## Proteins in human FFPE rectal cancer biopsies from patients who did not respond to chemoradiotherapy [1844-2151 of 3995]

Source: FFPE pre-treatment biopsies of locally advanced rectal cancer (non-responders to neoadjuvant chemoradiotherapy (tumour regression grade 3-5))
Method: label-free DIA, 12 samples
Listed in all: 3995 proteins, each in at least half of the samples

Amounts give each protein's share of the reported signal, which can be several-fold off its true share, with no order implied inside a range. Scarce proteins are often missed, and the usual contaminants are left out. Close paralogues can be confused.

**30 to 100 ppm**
gene	protein_id	protein_name
AAAS	Q9NRG9	Aladin
AAMP	Q13685	Angio-associated migratory cell protein
AASDHPPT	Q9NRN7	L-aminoadipate-semialdehyde dehydrogenase-phosphopantetheinyl transferase
ACAA1	P09110	3-ketoacyl-CoA thiolase, peroxisomal
ACAD9	Q9H845	Complex I assembly factor ACAD9, mitochondrial
ACOT11	Q8WXI4	Acyl-coenzyme A thioesterase 11
ACOX1	Q15067	Peroxisomal acyl-coenzyme A oxidase 1
ACSF3	Q4G176	Malonate--CoA ligase ACSF3, mitochondrial
ACSL1	P33121	Long-chain-fatty-acid--CoA ligase 1
ACSS1	Q9NUB1	Acetyl-coenzyme A synthetase 2-like, mitochondrial
ACTBL2	Q562R1	Beta-actin-like protein 2
ACYP1	P07311	Acylphosphatase-1
ADRM1	Q16186	Proteasomal ubiquitin receptor ADRM1
AGPAT5	Q9NUQ2	1-acyl-sn-glycerol-3-phosphate acyltransferase epsilon
AGRN	O00468	Agrin
AHNAK	Q09666	Neuroblast differentiation-associated protein AHNAK
AIDA	Q96BJ3	Axin interactor, dorsalization-associated protein
ALDH16A1	Q8IZ83	Aldehyde dehydrogenase family 16 member A1
ALDOB	P05062	Fructose-bisphosphate aldolase B
AMBP	P02760	Protein AMBP
APPL1	Q9UKG1	DCC-interacting protein 13-alpha
APPL2	Q8NEU8	DCC-interacting protein 13-beta
ARHGEF1	Q92888	Rho guanine nucleotide exchange factor 1
ARL2	P36404	ADP-ribosylation factor-like protein 2
ARSA	P15289	Arylsulfatase A
ATL3	Q6DD88	Atlastin-3
ATP6V1H	Q9UI12	V-type proton ATPase subunit H
BCS1L	Q9Y276	Mitochondrial chaperone BCS1
BRIX1	Q8TDN6	Ribosome biogenesis protein BRX1 homolog
BZW2	Q9Y6E2	eIF5-mimic protein 1
C1QC	P02747	Complement C1q subcomponent subunit C
C1S	P09871	Complement C1s subcomponent
C4B	P0C0L5	Complement C4-B
CA4	P22748	Carbonic anhydrase 4
CAPRIN1	Q14444	Caprin-1
CARS1	P49589	Cysteine--tRNA ligase, cytoplasmic
CASP1	P29466	Caspase-1
CASP7	P55210	Caspase-7
CAST	P20810	Calpastatin
CAV1	Q03135	Caveolin-1
CAVIN1	Q6NZI2	Caveolae-associated protein 1
CCAR1	Q8IX12	Cell division cycle and apoptosis regulator protein 1
CCDC25	Q86WR0	Coiled-coil domain-containing protein 25
CCS	O14618	Copper chaperone for superoxide dismutase
CCT6B	Q92526	T-complex protein 1 subunit zeta-2
CD163	Q86VB7	Scavenger receptor cysteine-rich type 1 protein M130
CHGA	P10645	Chromogranin-A
CHMP1B	Q7LBR1	Charged multivesicular body protein 1b
CHTOP	Q9Y3Y2	Chromatin target of PRMT1 protein
CIAPIN1	Q6FI81	Anamorsin
CLTB	P09497	Clathrin light chain B
CNBP	P62633	CCHC-type zinc finger nucleic acid binding protein
CNP	P09543	2',3'-cyclic-nucleotide 3'-phosphodiesterase
COQ6	Q9Y2Z9	Ubiquinone biosynthesis monooxygenase COQ6, mitochondrial
CPSF6	Q16630	Cleavage and polyadenylation specificity factor subunit 6
CRB3	Q9BUF7	Protein crumbs homolog 3
CSE1L	P55060	Exportin-2
CSNK1A1	P48729	Casein kinase I isoform alpha
CSNK2A2	P19784	Casein kinase II subunit alpha'
CSNK2B	P67870	Casein kinase II subunit beta
CTBP1	Q13363	C-terminal-binding protein 1
CYB5R2	Q6BCY4	NADH-cytochrome b5 reductase 2
CYBA	P13498	Cytochrome b-245 light chain
CYGB	Q8WWM9	Cytoglobin
CYRIB	Q9NUQ9	CYFIP-related Rac1 interactor B
DAG1	Q14118	Dystroglycan 1
DAP3	P51398	Small ribosomal subunit protein mS29
DCTPP1	Q9H773	dCTP pyrophosphatase 1
DDX21	Q9NR30	Nucleolar RNA helicase 2
DGLUCY	Q7Z3D6	D-glutamate cyclase, mitochondrial
DHRS11	Q6UWP2	Dehydrogenase/reductase SDR family member 11
DMAC2L	Q99766	ATP synthase subunit s, mitochondrial
DNAJC11	Q9NVH1	DnaJ homolog subfamily C member 11
DNAJC8	O75937	DnaJ homolog subfamily C member 8
EFTUD2	Q15029	116 kDa U5 small nuclear ribonucleoprotein component
EIF2A	Q9BY44	Eukaryotic translation initiation factor 2A
EIF4G2	P78344	Eukaryotic translation initiation factor 4 gamma 2
ELMOD2	Q8IZ81	ELMO domain-containing protein 2
ENDOG	Q14249	Endonuclease G, mitochondrial
EPS8L3	Q8TE67	Epidermal growth factor receptor kinase substrate 8-like protein 3
ESYT2	A0FGR8	Extended synaptotagmin-2
F2	P00734	Prothrombin
FABP2	P12104	Fatty acid-binding protein, intestinal
FABP4	P15090	Fatty acid-binding protein, adipocyte
FAM174B	Q3ZCQ3	Membrane protein FAM174B
FBXO22	Q8NEZ5	F-box only protein 22
FCER1G	P30273	High affinity immunoglobulin epsilon receptor subunit gamma
FDXR	P22570	NADPH:adrenodoxin oxidoreductase, mitochondrial
FMOD	Q06828	Fibromodulin
FNTA	P49354	Protein farnesyltransferase/geranylgeranyltransferase type-1 subunit alpha
FUT3	P21217	3-galactosyl-N-acetylglucosaminide 4-alpha-L-fucosyltransferase FUT3
GALT	P07902	Galactose-1-phosphate uridylyltransferase
GCN1	Q92616	Stalled ribosome sensor GCN1
GDPD3	Q7L5L3	Lysophospholipase D GDPD3
GMFG	O60234	Glia maturation factor gamma
GNAO1	P09471	Guanine nucleotide-binding protein G(o) subunit alpha
GNS	P15586	N-acetylglucosamine-6-sulfatase
GSDMB	Q8TAX9	Gasdermin-B
GUK1	Q16774	Guanylate kinase
H6PD	O95479	GDH/6PGL endoplasmic bifunctional protein
HCLS1	P14317	Hematopoietic lineage cell-specific protein
HDHD2	Q9H0R4	Haloacid dehalogenase-like hydrolase domain-containing protein 2
HDHD5	Q9BXW7	Haloacid dehalogenase-like hydrolase domain-containing 5
HEPH	Q9BQS7	Hephaestin
HLA-DMB	P28068	HLA class II histocompatibility antigen, DM beta chain
HM13	Q8TCT9	Signal peptide peptidase
HS1BP3	Q53T59	HCLS1-binding protein 3
IARS1	P41252	Isoleucine--tRNA ligase, cytoplasmic
IBA57	Q5T440	Iron-sulfur cluster assembly factor IBA57, mitochondrial
IGFBP7	Q16270	Insulin-like growth factor-binding protein 7
IGHG4	P01861	Immunoglobulin heavy constant gamma 4
IMP4	Q96G21	U3 small nucleolar ribonucleoprotein protein IMP4
INSL5	Q9Y5Q6	Insulin-like peptide INSL5
IPO7	O95373	Importin-7
IPO9	Q96P70	Importin-9
IRF3	Q14653	Interferon regulatory factor 3
ITGB2	P05107	Integrin beta-2
ITGB4	P16144	Integrin beta-4
ITPA	Q9BY32	Inosine triphosphate pyrophosphatase
KNG1	P01042	Kininogen-1
KPNA1	P52294	Importin subunit alpha-5
KPNA6	O60684	Importin subunit alpha-7
LAMB1	P07942	Laminin subunit beta-1
LAMTOR2	Q9Y2Q5	Ragulator complex protein LAMTOR2
LARP1	Q6PKG0	La-related protein 1
LMAN1	P49257	Protein ERGIC-53
LMO7	Q8WWI1	LIM domain only protein 7
LNPK	Q9C0E8	Endoplasmic reticulum junction formation protein lunapark
LRBA	P50851	Lipopolysaccharide-responsive and beige-like anchor protein
LRPAP1	P30533	Alpha-2-macroglobulin receptor-associated protein
LSS	P48449	Lanosterol synthase
LYPLAL1	Q5VWZ2	Lysophospholipase-like protein 1
MACROD1	Q9BQ69	ADP-ribose glycohydrolase MACROD1
MAN1A2	O60476	Mannosyl-oligosaccharide 1,2-alpha-mannosidase IB
MAP2K3	P46734	Dual specificity mitogen-activated protein kinase kinase 3
MAP4	P27816	Microtubule-associated protein 4
MAP7	Q14244	Ensconsin
MAPK13	O15264	Mitogen-activated protein kinase 13
MCM2	P49736	DNA replication licensing factor MCM2
MCM3	P25205	DNA replication licensing factor MCM3
MCM5	P33992	DNA replication licensing factor MCM5
MCM7	P33993	DNA replication licensing factor MCM7
MDP1	Q86V88	Magnesium-dependent phosphatase 1
METAP1	P53582	Methionine aminopeptidase 1
METTL1	Q9UBP6	tRNA (guanine-N(7)-)-methyltransferase
MGAT1	P26572	Alpha-1,3-mannosyl-glycoprotein 2-beta-N-acetylglucosaminyltransferase
MIEN1	Q9BRT3	Migration and invasion enhancer 1
MIOS	Q9NXC5	GATOR2 complex protein MIOS
MIPEP	Q99797	Mitochondrial intermediate peptidase
MISP	Q8IVT2	Mitotic interactor and substrate of PLK1
MIX23	Q4VC31	Protein MIX23
MMAB	Q96EY8	Corrinoid adenosyltransferase MMAB
MPC1	Q9Y5U8	Mitochondrial pyruvate carrier 1
MPC2	O95563	Mitochondrial pyruvate carrier 2
MRPL14	Q6P1L8	Large ribosomal subunit protein uL14m
MRPL30	Q8TCC3	Large ribosomal subunit protein uL30m
MRPL48	Q96GC5	Large ribosomal subunit protein mL48
MRPS12	O15235	Small ribosomal subunit protein uS12m
MRPS14	O60783	Small ribosomal subunit protein uS14m
MRPS22	P82650	Small ribosomal subunit protein mS22
MTHFD2	P13995	Bifunctional methylenetetrahydrofolate dehydrogenase/cyclohydrolase, mitochondrial
MTX1	Q13505	Metaxin-1
MTX2	O75431	Metaxin-2
MYLK	Q15746	Myosin light chain kinase, smooth muscle
NAPA	P54920	Alpha-soluble NSF attachment protein
NDRG1	Q92597	Protein NDRG1
NDUFAF4	Q9P032	NADH dehydrogenase [ubiquinone] 1 alpha subcomplex assembly factor 4
NDUFB1	O75438	NADH dehydrogenase [ubiquinone] 1 beta subcomplex subunit 1
NDUFB2	O95178	NADH dehydrogenase [ubiquinone] 1 beta subcomplex subunit 2, mitochondrial
NDUFS4	O43181	NADH dehydrogenase [ubiquinone] iron-sulfur protein 4, mitochondrial
NEU1	Q99519	Sialidase-1
NIF3L1	Q9GZT8	NIF3-like protein 1
NIM1K	Q8IY84	Serine/threonine-protein kinase NIM1
NUDCD2	Q8WVJ2	NudC domain-containing protein 2
NUP35	Q8NFH5	Nucleoporin NUP35
OPLAH	O14841	5-oxoprolinase
OXA1L	Q15070	Mitochondrial inner membrane protein OXA1L
PAK2	Q13177	Serine/threonine-protein kinase PAK 2
PAPSS2	O95340	Bifunctional 3'-phosphoadenosine 5'-phosphosulfate synthase 2
PBDC1	Q9BVG4	Protein PBDC1
PBLD	P30039	Phenazine biosynthesis-like domain-containing protein
PDZK1IP1	Q13113	PDZK1-interacting protein 1
PFKM	P08237	ATP-dependent 6-phosphofructokinase, muscle type
PFKP	Q01813	ATP-dependent 6-phosphofructokinase, platelet type
PGLYRP1	O75594	Peptidoglycan recognition protein 1
PGM5	Q15124	Phosphoglucomutase-like protein 5
PITPNB	P48739	Phosphatidylinositol transfer protein beta isoform
PITRM1	Q5JRX3	Presequence protease, mitochondrial
PLCB3	Q01970	1-phosphatidylinositol 4,5-bisphosphate phosphodiesterase beta-3
PLG	P00747	Plasminogen
PLOD1	Q02809	Procollagen-lysine,2-oxoglutarate 5-dioxygenase 1
PLS3	P13797	Plastin-3
POLR2C	P19387	DNA-directed RNA polymerase II subunit RPB3
POLR2H	P52434	DNA-directed RNA polymerases I, II, and III subunit RPABC3
PPIF	P30405	Peptidyl-prolyl cis-trans isomerase F, mitochondrial
PPIH	O43447	Peptidyl-prolyl cis-trans isomerase H
PPM1F	P49593	Protein phosphatase 1F
PRAF2	O60831	PRA1 family protein 2
PREB	Q9HCU5	Guanine nucleotide-exchange factor SEC12
PRKAA1	Q13131	5'-AMP-activated protein kinase catalytic subunit alpha-1
PRKAR1A	P10644	cAMP-dependent protein kinase type I-alpha regulatory subunit
PRPF8	Q6P2Q9	Pre-mRNA-processing-splicing factor 8
PSMD2	Q13200	26S proteasome non-ATPase regulatory subunit 2
PSMF1	Q92530	Proteasome inhibitor PI31 subunit
PSPH	P78330	Phosphoserine phosphatase
PTPRCAP	Q14761	Protein tyrosine phosphatase receptor type C-associated protein
PUS1	Q9Y606	Pseudouridylate synthase 1 homolog
PXMP4	Q9Y6I8	Peroxisomal membrane protein 4
PYGL	P06737	Glycogen phosphorylase, liver form
QTRT1	Q9BXR0	Queuine tRNA-ribosyltransferase catalytic subunit 1
RAB23	Q9ULC3	Ras-related protein Rab-23
RAB35	Q15286	Ras-related protein Rab-35
RAB4A	P20338	Ras-related protein Rab-4A
RAD23A	P54725	UV excision repair protein RAD23 homolog A
RAE1	P78406	mRNA export factor RAE1
RAVER1	Q8IY67	Ribonucleoprotein PTB-binding 1
RBM47	A0AV96	RNA-binding protein 47
RETN	Q9HD89	Resistin
RHOA	P61586	Transforming protein RhoA
RIPK1	Q13546	Receptor-interacting serine/threonine-protein kinase 1
RNF114	Q9Y508	E3 ubiquitin-protein ligase RNF114
RPA2	P15927	Replication protein A 32 kDa subunit
RRM2	P31350	Ribonucleoside-diphosphate reductase subunit M2
RTCA	O00442	RNA 3'-terminal phosphate cyclase
S100A16	Q96FQ6	Protein S100-A16
SAE1	Q9UBE0	SUMO-activating enzyme subunit 1
SARS2	Q9NP81	Serine--tRNA ligase, mitochondrial
SART1	O43290	U4/U6.U5 tri-snRNP-associated protein 1
SCAMP2	O15127	Secretory carrier-associated membrane protein 2
SCAMP3	O14828	Secretory carrier-associated membrane protein 3
SCLY	Q96I15	Selenocysteine lyase
SDHD	O14521	Succinate dehydrogenase [ubiquinone] cytochrome b small subunit, mitochondrial
SEC24C	P53992	Protein transport protein Sec24C
SERPIND1	P05546	Heparin cofactor 2
SGTA	O43765	Small glutamine-rich tetratricopeptide repeat-containing protein alpha
SH3BGRL2	Q9UJC5	SH3 domain-binding glutamic acid-rich-like protein 2
SH3GL1	Q99961	Endophilin-A2
SH3GLB2	Q9NR46	Endophilin-B2
SLC25A12	O75746	Electrogenic aspartate/glutamate antiporter SLC25A12, mitochondrial
SLC25A20	O43772	Mitochondrial carnitine/acylcarnitine carrier protein
SLC30A7	Q8NEW0	Zinc transporter 7
SNTB2	Q13425	Beta-2-syntrophin
SNX9	Q9Y5X1	Sorting nexin-9
SRP54	P61011	Signal recognition particle subunit SRP54
ST14	Q9Y5Y6	Suppressor of tumorigenicity 14 protein
STK39	Q9UEW8	STE20/SPS1-related proline-alanine-rich protein kinase
STRAP	Q9Y3F4	Serine-threonine kinase receptor-associated protein
STT3B	Q8TCJ2	Dolichyl-diphosphooligosaccharide--protein glycosyltransferase subunit STT3B
STX4	Q12846	Syntaxin-4
SULT1A3/SULT1A4	P0DMM9	Sulfotransferase 1A3
SYAP1	Q96A49	Synapse-associated protein 1
SYNM	O15061	Synemin
TBRG4	Q969Z0	FAST kinase domain-containing protein 4
TFRC	P02786	Transferrin receptor protein 1
THYN1	Q9P016	Thymocyte nuclear protein 1
TIAL1	Q01085	Nucleolysin TIAR
TIGAR	Q9NQ88	Fructose-2,6-bisphosphatase TIGAR
TIMM17B	O60830	Mitochondrial import inner membrane translocase subunit Tim17-B
TIMM44	O43615	Mitochondrial import inner membrane translocase subunit TIM44
TK2	O00142	Thymidine kinase 2, mitochondrial
TMED1	Q13445	Transmembrane emp24 domain-containing protein 1
TMEM123	Q8N131	Porimin
TMEM230	Q96A57	Transmembrane protein 230
TMEM238	C9JI98	Transmembrane protein 238
TMEM97	Q5BJF2	Sigma intracellular receptor 2
TMSB10	P63313	Thymosin beta-10
TMX4	Q9H1E5	Thioredoxin-related transmembrane protein 4
TOM1L1	O75674	TOM1-like protein 1
TOMM70	O94826	Mitochondrial import receptor subunit TOM70
TRMT112	Q9UI30	Multifunctional methyltransferase subunit TRM112-like protein
TUBB2B	Q9BVA1	Tubulin beta-2B chain
UBA3	Q8TBC4	NEDD8-activating enzyme E1 catalytic subunit
UBE2A	P49459	Ubiquitin-conjugating enzyme E2 A
UBL4A	P11441	Ubiquitin-like protein 4A
UCHL1	P09936	Ubiquitin carboxyl-terminal hydrolase isozyme L1
UMPS	P11172	Uridine 5'-monophosphate synthase
VILL	O15195	Villin-like protein
VPS4A	Q9UN37	Vacuolar protein sorting-associated protein 4A
VTA1	Q9NP79	Vacuolar protein sorting-associated protein VTA1 homolog
VTI1B	Q9UEU0	Vesicle transport through interaction with t-SNAREs homolog 1B
VWA1	Q6PCB0	von Willebrand factor A domain-containing protein 1
VWA5A	O00534	von Willebrand factor A domain-containing protein 5A
VWA8	A3KMH1	von Willebrand factor A domain-containing protein 8
WASF2	Q9Y6W5	Actin-binding protein WASF2
XPO1	O14980	Exportin-1
YARS1	P54577	Tyrosine--tRNA ligase, cytoplasmic
ZNF207	O43670	BUB3-interacting and GLEBS motif-containing protein ZNF207

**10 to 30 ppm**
gene_name	accession	protein
ACP5	P13686	Tartrate-resistant acid phosphatase type 5
ALDH3A2	P51648	Aldehyde dehydrogenase family 3 member A2
EMC4	Q5J8M3	ER membrane protein complex subunit 4
GNE	Q9Y223	Bifunctional UDP-N-acetylglucosamine 2-epimerase/N-acetylmannosamine kinase
GNPNAT1	Q96EK6	Glucosamine 6-phosphate N-acetyltransferase
IL18	Q14116	Interleukin-18
ITGAM	P11215	Integrin alpha-M
LAMC1	P11047	Laminin subunit gamma-1
LARS1	Q9P2J5	Leucine--tRNA ligase, cytoplasmic
NCK1	P16333	SH2/SH3 adapter protein NCK1
NCSTN	Q92542	Nicastrin
PCYT2	Q99447	Ethanolamine-phosphate cytidylyltransferase
PFDN6	O15212	Prefoldin subunit 6
PFKFB2	O60825	6-phosphofructo-2-kinase/fructose-2,6-bisphosphatase 2
PPAT	Q06203	Amidophosphoribosyltransferase
PTGS1	P23219	Prostaglandin G/H synthase 1
RHOT2	Q8IXI1	Mitochondrial Rho GTPase 2
SSRP1	Q08945	FACT complex subunit SSRP1
TAP1	Q03518	Antigen peptide transporter 1
TRA2B	P62995	Transformer-2 protein homolog beta
TRIP13	Q15645	Pachytene checkpoint protein 2 homolog